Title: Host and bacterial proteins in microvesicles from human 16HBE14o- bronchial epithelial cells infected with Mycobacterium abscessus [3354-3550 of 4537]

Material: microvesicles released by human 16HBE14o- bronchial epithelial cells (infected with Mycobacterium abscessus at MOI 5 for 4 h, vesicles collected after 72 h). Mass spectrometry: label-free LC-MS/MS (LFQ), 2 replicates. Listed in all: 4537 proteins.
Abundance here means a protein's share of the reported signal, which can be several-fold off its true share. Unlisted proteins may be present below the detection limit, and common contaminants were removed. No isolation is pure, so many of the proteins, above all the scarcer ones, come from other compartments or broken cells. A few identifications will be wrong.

• MCCC2, Methylcrotonoyl-CoA carboxylase beta chain, mitochondrial from Homo sapiens; 31 ppm, annotated in: mitochondrion
• CIP2A, Protein CIP2A from Homo sapiens; 31 ppm, annotated in: cytoplasm and chromosome
• RPTOR, Regulatory-associated protein of mTOR from Homo sapiens; 31 ppm, annotated in: lysosome and cytoplasm
• GNA13, Guanine nucleotide-binding protein subunit alpha-13 from Homo sapiens; 31 ppm, annotated in: cell membrane and melanosome
• FAM136A, Protein FAM136A from Homo sapiens; 31 ppm
• murC, UDP-N-acetylmuramate--L-alanine ligase from Mycobacteroides abscessus; 31 ppm, annotated in: cytoplasm
• CHMP6, Charged multivesicular body protein 6 from Homo sapiens; 31 ppm, annotated in: endomembrane system and endosome membrane
• RNMT, mRNA cap guanine-N(7) methyltransferase from Homo sapiens; 31 ppm, annotated in: nucleus
• NDUFS2, NADH dehydrogenase [ubiquinone] iron-sulfur protein 2, mitochondrial from Homo sapiens; 31 ppm, annotated in: mitochondrion
• CORO1A, Coronin-1A from Homo sapiens; 31 ppm, annotated in: cytoplasm and cytoskeleton
• SMN1, Survival motor neuron protein from Homo sapiens; 31 ppm, annotated in: nucleus and gem
• UBE2K, Ubiquitin-conjugating enzyme E2 K from Homo sapiens; 31 ppm, annotated in: cytoplasm
• LRPAP1, Alpha-2-macroglobulin receptor-associated protein from Homo sapiens; 31 ppm, annotated in: rough endoplasmic reticulum lumen and endoplasmic reticulum
• PREB, Guanine nucleotide-exchange factor SEC12 from Homo sapiens; 31 ppm, annotated in: endoplasmic reticulum and nucleus
• CD99, CD99 antigen from Homo sapiens; 31 ppm, annotated in: membrane
• UBR1, E3 ubiquitin-protein ligase UBR1 from Homo sapiens; 31 ppm, annotated in: cytoplasm and cytosol
• DBT, Lipoamide acyltransferase component of branched-chain alpha-keto acid dehydrogenase complex, mitochondrial from Homo sapiens; 31 ppm, annotated in: mitochondrion
• SHPK, Sedoheptulokinase from Homo sapiens; 31 ppm, annotated in: cytoplasm
• MAB_1030, Uncharacterized protein from Mycobacteroides abscessus; 31 ppm
• EMC3, ER membrane protein complex subunit 3 from Homo sapiens; 31 ppm, annotated in: endoplasmic reticulum
• NDUFS8, NADH dehydrogenase [ubiquinone] iron-sulfur protein 8, mitochondrial from Homo sapiens; 31 ppm, annotated in: mitochondrion
• POLDIP2, Polymerase delta-interacting protein 2 from Homo sapiens; 31 ppm, annotated in: mitochondrion and nucleus
• SMARCC2, SWI/SNF complex subunit SMARCC2 from Homo sapiens; 31 ppm, annotated in: nucleus
• KIAA0319L, Dyslexia-associated protein KIAA0319-like protein from Homo sapiens; 31 ppm, annotated in: cytoplasmic granule membrane and Golgi
• HSPBP1, Hsp70-binding protein 1 from Homo sapiens; 31 ppm
• GM2A, Ganglioside GM2 activator from Homo sapiens; 31 ppm, annotated in: lysosome
• PTBP3, Polypyrimidine tract-binding protein 3 from Homo sapiens; 31 ppm
• NLN, Neurolysin, mitochondrial from Homo sapiens; 31 ppm, annotated in: mitochondrion and cytoplasm
• PTPA, Serine/threonine-protein phosphatase 2A activator from Homo sapiens; 31 ppm, annotated in: cytoplasm and nucleus
• HEBP1, Heme-binding protein 1 from Homo sapiens; 31 ppm, annotated in: cytoplasm
• RUFY1, RUN and FYVE domain-containing protein 1 from Homo sapiens; 31 ppm, annotated in: early endosome membrane
• MAB_3482, ferredoxin--NADP(+) reductase from Mycobacteroides abscessus; 31 ppm
• ARFIP2, Arfaptin-2 from Homo sapiens; 31 ppm, annotated in: Golgi
• EXOC8, Exocyst complex component 8 from Homo sapiens; 31 ppm, annotated in: cytoplasm and perinuclear region
• CDC16, Cell division cycle protein 16 homolog from Homo sapiens; 31 ppm, annotated in: cytoplasm and cytoskeleton
• UBXN4, UBX domain-containing protein 4 from Homo sapiens; 31 ppm, annotated in: endoplasmic reticulum and nucleus
• GNPDA1/GNPDA2, Glucosamine-6-phosphate deaminase 1 from Homo sapiens; 31 ppm, annotated in: cytoplasm
• lpqB, Lipoprotein LpqB from Mycobacteroides abscessus; 31 ppm
• MAB_1159, Iron permease FTR1 from Mycobacteroides abscessus; 31 ppm
• POLR2B, DNA-directed RNA polymerase II subunit RPB2 from Homo sapiens; 31 ppm, annotated in: nucleus
• MAB_3789c, Possible protease IV SppA (Endopeptidase IV) from Mycobacteroides abscessus; 31 ppm
• MAB_4868c, Uncharacterized protein from Mycobacteroides abscessus; 31 ppm
• HTATSF1, 17S U2 SnRNP complex component HTATSF1 from Homo sapiens; 30 ppm, annotated in: nucleus and chromosome
• AASDHPPT, L-aminoadipate-semialdehyde dehydrogenase-phosphopantetheinyl transferase from Homo sapiens; 30 ppm, annotated in: cytoplasm and cytosol
• GET3, ATPase GET3 from Homo sapiens; 30 ppm, annotated in: cytoplasm and endoplasmic reticulum
• PFAS, Phosphoribosylformylglycinamidine synthase from Homo sapiens; 30 ppm, annotated in: cytoplasm
• MAB_2301, Membrane protein, mmpL from Mycobacteroides abscessus; 30 ppm
• SAMD9, Sterile alpha motif domain-containing protein 9 from Homo sapiens; 30 ppm, annotated in: cytoplasm
• XPNPEP1, Xaa-Pro aminopeptidase 1 from Homo sapiens; 30 ppm, annotated in: cytoplasm and cytosol
• DHX36, ATP-dependent DNA/RNA helicase DHX36 from Homo sapiens; 30 ppm, annotated in: nucleus and cytoplasm
• MAB_0640c, Molybdopterin molybdenumtransferase from Mycobacteroides abscessus; 30 ppm
• MAB_3650, TetR-family transcriptional regulator from Mycobacteroides abscessus; 30 ppm
• TIMM44, Mitochondrial import inner membrane translocase subunit TIM44 from Homo sapiens; 30 ppm, annotated in: mitochondrion
• PPP1R8, Nuclear inhibitor of protein phosphatase 1 from Homo sapiens; 30 ppm, annotated in: nucleus and cytoplasm
• PRRC1, Protein PRRC1 from Homo sapiens; 30 ppm, annotated in: Golgi and cytoplasm
• ALDH3A2, Aldehyde dehydrogenase family 3 member A2 from Homo sapiens; 30 ppm, annotated in: microsome membrane and endoplasmic reticulum
• ASNS, Asparagine synthetase [glutamine-hydrolyzing] from Homo sapiens; 30 ppm
• MAB_2140, NADH-quinone oxidoreductase from Mycobacteroides abscessus; 30 ppm
• NBN, Nibrin from Homo sapiens; 30 ppm, annotated in: nucleus and chromosome
• EXOC4, Exocyst complex component 4 from Homo sapiens; 30 ppm, annotated in: midbody and midbody ring
• FAM91A1, Protein FAM91A1 from Homo sapiens; 30 ppm, annotated in: Golgi and cytoplasmic vesicle
• CYB5A, Cytochrome b5 from Homo sapiens; 30 ppm, annotated in: endoplasmic reticulum and microsome membrane
• MACROD1, ADP-ribose glycohydrolase MACROD1 from Homo sapiens; 30 ppm, annotated in: nucleus
• AACS, Acetoacetyl-CoA synthetase from Homo sapiens; 30 ppm, annotated in: cytoplasm and cytosol
• MAB_2220c, SalK from Mycobacteroides abscessus; 30 ppm
• PPAT, Amidophosphoribosyltransferase from Homo sapiens; 30 ppm
• MAB_3234, Probable D-alanyl-D-alanine carboxypeptidase DacB from Mycobacteroides abscessus; 30 ppm
• GEMIN4, Gem-associated protein 4 from Homo sapiens; 30 ppm, annotated in: cytoplasm and nucleus
• MTX1, Metaxin-1 from Homo sapiens; 30 ppm, annotated in: membrane and mitochondrion
• ATXN2, Ataxin-2 from Homo sapiens; 30 ppm, annotated in: cytoplasm
• UBE2S, Ubiquitin-conjugating enzyme E2 S from Homo sapiens; 30 ppm
• CTBP2, C-terminal-binding protein 2 from Homo sapiens; 30 ppm, annotated in: nucleus and synapse
• GALK1, Galactokinase from Homo sapiens; 30 ppm
• MAB_3388c, phosphoserine phosphatase from Mycobacteroides abscessus; 30 ppm
• HCCS, Holocytochrome c-type synthase from Homo sapiens; 30 ppm, annotated in: mitochondrion and membrane
• MAP7D1, MAP7 domain-containing protein 1 from Homo sapiens; 30 ppm, annotated in: cytoplasm and cytoskeleton
• GDA, Guanine deaminase from Homo sapiens; 30 ppm
• DOLPP1, Dolichyldiphosphatase 1 from Homo sapiens; 30 ppm, annotated in: endoplasmic reticulum
• CDK5, Cyclin-dependent kinase 5 from Homo sapiens; 30 ppm, annotated in: cytoplasm and nucleus
• VPS4A, Vacuolar protein sorting-associated protein 4A from Homo sapiens; 30 ppm, annotated in: late endosome membrane and midbody
• PUS7, Pseudouridylate synthase 7 homolog from Homo sapiens; 30 ppm, annotated in: nucleus
• MAB_3938, Clp protease subunit from Mycobacteroides abscessus; 30 ppm
• ME2, NAD-dependent malic enzyme, mitochondrial from Homo sapiens; 30 ppm, annotated in: mitochondrion
• BASP1, Brain acid soluble protein 1 from Homo sapiens; 30 ppm, annotated in: cell membrane and cell projection
• ISOC2, Isochorismatase domain-containing protein 2 from Homo sapiens; 30 ppm, annotated in: cytoplasm and nucleus
• MAB_2362, SteA-like C-terminal domain-containing protein from Mycobacteroides abscessus; 30 ppm
• ung, Uracil-DNA glycosylase from Mycobacteroides abscessus; 30 ppm, annotated in: cytoplasm
• DDX27, Probable ATP-dependent RNA helicase DDX27 from Homo sapiens; 30 ppm, annotated in: nucleus and nucleolus
• PRRC2C, Protein PRRC2C from Homo sapiens; 30 ppm, annotated in: cytoplasm and stress granule
• PIGU, GPI-anchor transamidase component PIGU from Homo sapiens; 30 ppm, annotated in: endoplasmic reticulum
• ACTB, Actin beta from Homo sapiens; 29 ppm
• NAPG, Gamma-soluble NSF attachment protein from Homo sapiens; 29 ppm, annotated in: membrane and Golgi
• MAB_4462c, Uncharacterized protein from Mycobacteroides abscessus; 29 ppm
• MAB_2929c, Uricase from Mycobacteroides abscessus; 29 ppm
• PPCS, Phosphopantothenate--cysteine ligase from Homo sapiens; 29 ppm
• PATL1, Protein PAT1 homolog 1 from Homo sapiens; 29 ppm, annotated in: cytoplasm and p-body
• MED17, Mediator of RNA polymerase II transcription subunit 17 from Homo sapiens; 29 ppm, annotated in: nucleus
• MAB_4387, DUF4334 domain-containing protein from Mycobacteroides abscessus; 29 ppm
• CKAP5, Cytoskeleton-associated protein 5 from Homo sapiens; 29 ppm, annotated in: cytoplasm and cytoskeleton
• SLC4A2, Anion exchange protein 2 from Homo sapiens; 29 ppm, annotated in: apical cell membrane and basolateral cell membrane
• TOR1AIP2, Torsin-1A-interacting protein 2 from Homo sapiens; 29 ppm, annotated in: endoplasmic reticulum and nucleus
• STXBP2, Syntaxin-binding protein 2 from Homo sapiens; 29 ppm
• IMUP, Immortalization up-regulated protein from Homo sapiens; 29 ppm, annotated in: nucleus
• PXDN, Peroxidasin homolog from Homo sapiens; 29 ppm, annotated in: secreted and extracellular space
• MAB_3592c, Long-chain-fatty-acid--CoA ligase FadD13 from Mycobacteroides abscessus; 29 ppm
• YTHDC1, YTH domain-containing protein 1 from Homo sapiens; 29 ppm, annotated in: nucleus
• RAB23, Ras-related protein Rab-23 from Homo sapiens; 29 ppm, annotated in: cell membrane and cytoplasm
• EMC4, ER membrane protein complex subunit 4 from Homo sapiens; 29 ppm, annotated in: endoplasmic reticulum
• PWP1, Periodic tryptophan protein 1 homolog from Homo sapiens; 29 ppm, annotated in: nucleus and nucleolus
• TBRG4, FAST kinase domain-containing protein 4 from Homo sapiens; 29 ppm, annotated in: mitochondrion
• SPINT2, Kunitz-type protease inhibitor 2 from Homo sapiens; 29 ppm, annotated in: cell membrane and cytoplasm
• MAB_0007, WXG100 family type VII secretion target from Mycobacteroides abscessus; 29 ppm
• RAB3GAP1, Rab3 GTPase-activating protein catalytic subunit from Homo sapiens; 29 ppm, annotated in: cytoplasm and endoplasmic reticulum
• WDR18, WD repeat-containing protein 18 from Homo sapiens; 29 ppm, annotated in: nucleus and nucleolus
• AP3D1, AP-3 complex subunit delta-1 from Homo sapiens; 29 ppm, annotated in: cytoplasm and Golgi
• MAB_3543c, RNA polymerase sigma factor from Mycobacteroides abscessus; 29 ppm
• MAB_4170, SnoaL-like domain-containing protein from Mycobacteroides abscessus; 29 ppm
• MAB_1489, Probable acyl-CoA ligase FadD from Mycobacteroides abscessus; 29 ppm
• TGOLN2, Trans-Golgi network integral membrane protein 2 from Homo sapiens; 29 ppm, annotated in: cell membrane and Golgi
• MAB_4533, CoA-binding domain-containing protein from Mycobacteroides abscessus; 29 ppm
• BRK1, Protein BRICK1 from Homo sapiens; 29 ppm, annotated in: cytoplasm and cytoskeleton
• MAB_3326c, Probable aminotransferase, class III from Mycobacteroides abscessus; 29 ppm
• MAB_0429, Oligopeptide ABC transporter,ATP-binding protein from Mycobacteroides abscessus; 29 ppm
• ERGIC1, Endoplasmic reticulum-Golgi intermediate compartment protein 1 from Homo sapiens; 29 ppm, annotated in: endoplasmic reticulum and Golgi
• SDCBP, Syntenin-1 from Homo sapiens; 29 ppm, annotated in: cell junction and focal adhesion
• MAB_2227c, ESX-3 secretion-associated protein EspG3 from Mycobacteroides abscessus; 29 ppm
• NDUFA12, NADH dehydrogenase [ubiquinone] 1 alpha subcomplex subunit 12 from Homo sapiens; 29 ppm, annotated in: mitochondrion
• CDC23, Cell division cycle protein 23 homolog from Homo sapiens; 29 ppm
• PIP4P1, Type 1 phosphatidylinositol 4,5-bisphosphate 4-phosphatase from Homo sapiens; 29 ppm, annotated in: late endosome membrane and lysosome
• UNC13D, Protein unc-13 homolog D from Homo sapiens; 29 ppm, annotated in: cytoplasm and membrane
• MAB_0402, SGNH hydrolase-type esterase domain-containing protein from Mycobacteroides abscessus; 29 ppm
• MAB_0659, Dioxygenase from Mycobacteroides abscessus; 29 ppm
• menG, Demethylmenaquinone methyltransferase from Mycobacteroides abscessus; 29 ppm
• NUP88, Nuclear pore complex protein Nup88 from Homo sapiens; 29 ppm, annotated in: nucleus and nuclear pore complex
• TMEM70, Transmembrane protein 70, mitochondrial from Homo sapiens; 29 ppm, annotated in: mitochondrion
• ANKRD17, Ankyrin repeat domain-containing protein 17 from Homo sapiens; 29 ppm, annotated in: cytoplasm and nucleus
• SORBS3, Vinexin from Homo sapiens; 29 ppm, annotated in: cell junction and cytoplasm
• SLC12A4, Solute carrier family 12 member 4 from Homo sapiens; 29 ppm, annotated in: cell membrane
• PMVK, Phosphomevalonate kinase from Homo sapiens; 29 ppm, annotated in: cytoplasm and cytosol
• LANCL2, LanC-like protein 2 from Homo sapiens; 29 ppm, annotated in: nucleus and cytoplasm
• ACIN1, Apoptotic chromatin condensation inducer in the nucleus from Homo sapiens; 29 ppm, annotated in: nucleus and nucleoplasm
• MAB_4544c, Diacylglycerol O-acyltransferase from Mycobacteroides abscessus; 29 ppm
• smc, Chromosome partition protein Smc from Mycobacteroides abscessus; 28 ppm
• MAB_3733c, SnoaL-like domain-containing protein from Mycobacteroides abscessus; 28 ppm
• MAB_4551c, Monoacylglycerol lipase from Mycobacteroides abscessus; 28 ppm
• NCBP2, Nuclear cap-binding protein subunit 2 from Homo sapiens; 28 ppm, annotated in: nucleus and cytoplasm
• MAB_0948c, Protoporphyrinogen oxidase from Mycobacteroides abscessus; 28 ppm
• MAB_3526c, Peptidase metallopeptidase domain-containing protein from Mycobacteroides abscessus; 28 ppm
• MAB_2259, O-methyltransferase from Mycobacteroides abscessus; 28 ppm
• MAB_2198c, Probable cobalamin biosynthesis protein CobI from Mycobacteroides abscessus; 28 ppm
• BAZ1A, Bromodomain adjacent to zinc finger domain protein 1A from Homo sapiens; 28 ppm, annotated in: nucleus
• PCK2, Phosphoenolpyruvate carboxykinase [GTP], mitochondrial from Homo sapiens; 28 ppm, annotated in: mitochondrion
• GNS, N-acetylglucosamine-6-sulfatase from Homo sapiens; 28 ppm, annotated in: lysosome
• NIP7, 60S ribosome subunit biogenesis protein NIP7 homolog from Homo sapiens; 28 ppm, annotated in: nucleus and nucleolus
• MAB_3954c, Polyketide cyclase / dehydrase and lipid transport from Mycobacteroides abscessus; 28 ppm
• DCAF7, DDB1- and CUL4-associated factor 7 from Homo sapiens; 28 ppm, annotated in: cytoplasm and nucleus
• ALG1, Chitobiosyldiphosphodolichol beta-mannosyltransferase from Homo sapiens; 28 ppm, annotated in: endoplasmic reticulum
• MAB_2731, Transcriptional regulator, TetR family from Mycobacteroides abscessus; 28 ppm
• MAB_2471c, Ferric uptake regulation protein FurA from Mycobacteroides abscessus; 28 ppm
• MRPS27, Small ribosomal subunit protein mS27 from Homo sapiens; 28 ppm, annotated in: cytoplasm and mitochondrion
• PDLIM2, PDZ and LIM domain protein 2 from Homo sapiens; 28 ppm, annotated in: cytoplasm and nucleus
• SLC35A4, SLC35A4 upstream open reading frame protein from Homo sapiens; 28 ppm, annotated in: mitochondrion
• PTPN2, Tyrosine-protein phosphatase non-receptor type 2 from Homo sapiens; 28 ppm, annotated in: endoplasmic reticulum and nucleus
• ALDH6A1, Methylmalonate-semialdehyde/malonate-semialdehyde dehydrogenase [acylating], mitochondrial from Homo sapiens; 28 ppm, annotated in: mitochondrion
• EXOSC9, Exosome complex component RRP45 from Homo sapiens; 28 ppm, annotated in: cytoplasm and nucleus
• MAB_0695, Fumarate reductase/succinate dehydrogenase from Mycobacteroides abscessus; 28 ppm
• EML2, Echinoderm microtubule-associated protein-like 2 from Homo sapiens; 28 ppm, annotated in: cytoplasm and cytoskeleton
• MAB_3387, GntR-family regulatory protein from Mycobacteroides abscessus; 28 ppm
• IST1, IST1 homolog from Homo sapiens; 28 ppm, annotated in: cytoplasmic vesicle and cytoplasm
• MAB_1707, Deoxyguanosinetriphosphate triphosphohydrolase-like protein from Mycobacteroides abscessus; 28 ppm
• COPG2, Coatomer subunit gamma-2 from Homo sapiens; 28 ppm, annotated in: cytoplasm and cytosol
• IFT27, Intraflagellar transport protein 27 homolog from Homo sapiens; 28 ppm, annotated in: cell projection and cilium
• RBMS1, RNA-binding motif, single-stranded-interacting protein 1 from Homo sapiens; 28 ppm, annotated in: nucleus
• MAB_3156c, Probable Cob(I)alamin adenosyltransferase (CobO) from Mycobacteroides abscessus; 28 ppm
• HGH1, Protein HGH1 homolog from Homo sapiens; 28 ppm
• COG6, Conserved oligomeric Golgi complex subunit 6 from Homo sapiens; 28 ppm, annotated in: Golgi
• PYCR2, Pyrroline-5-carboxylate reductase 2 from Homo sapiens; 28 ppm, annotated in: cytoplasm and mitochondrion
• PEX14, Peroxisomal membrane protein PEX14 from Homo sapiens; 28 ppm, annotated in: peroxisome
• MAB_2026, Peptidyl-arginine deiminase from Mycobacteroides abscessus; 28 ppm
• TSG101, Tumor susceptibility gene 101 protein from Homo sapiens; 28 ppm, annotated in: cytoplasm and early endosome membrane
• GLMN, Glomulin from Homo sapiens; 28 ppm
• L1CAM, Neural cell adhesion molecule L1 from Homo sapiens; 28 ppm, annotated in: cell membrane and cell projection
• PKP1, Plakophilin-1 from Homo sapiens; 28 ppm, annotated in: cell junction and desmosome
• LAMA5, Laminin subunit alpha-5 from Homo sapiens; 28 ppm, annotated in: secreted and extracellular space
• MAB_4498c, Two-component system response regulator,LuxR family from Mycobacteroides abscessus; 28 ppm
• ATP2C1, Calcium-transporting ATPase type 2C member 1 from Homo sapiens; 28 ppm, annotated in: Golgi
• GOLGA3, Golgin subfamily A member 3 from Homo sapiens; 28 ppm, annotated in: cytoplasm and Golgi
• MAB_4612, DUF427 domain-containing protein from Mycobacteroides abscessus; 28 ppm
• ARRB2, Beta-arrestin-2 from Homo sapiens; 28 ppm, annotated in: cytoplasm and nucleus
• YTHDF2, YTH domain-containing family protein 2 from Homo sapiens; 28 ppm, annotated in: cytoplasm and cytosol
• LAMP2, Lysosome-associated membrane glycoprotein 2 from Homo sapiens; 28 ppm, annotated in: lysosome and endosome membrane
• LYAR, Cell growth-regulating nucleolar protein from Homo sapiens; 28 ppm, annotated in: nucleus and nucleolus
• SRSF4, Serine/arginine-rich splicing factor 4 from Homo sapiens; 28 ppm, annotated in: nucleus
• DCUN1D1, DCN1-like protein 1 from Homo sapiens; 28 ppm, annotated in: nucleus and cytoplasm
• ABCC1, Multidrug resistance-associated protein 1 from Homo sapiens; 28 ppm, annotated in: cell membrane and basolateral cell membrane
• DDX18, ATP-dependent RNA helicase DDX18 from Homo sapiens; 27 ppm, annotated in: nucleus and nucleolus
• NIT1, Deaminated glutathione amidase from Homo sapiens; 27 ppm, annotated in: mitochondrion and cytoplasm